Title: HexCer 18:1;O2/17:0

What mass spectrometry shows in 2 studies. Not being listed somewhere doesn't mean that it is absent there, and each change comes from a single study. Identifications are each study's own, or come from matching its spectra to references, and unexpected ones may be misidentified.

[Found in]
  blood plasma (Homo sapiens) | 1 study
  liver (Mus musculus) | 1 study
  liver tumor (Mus musculus) | 1 study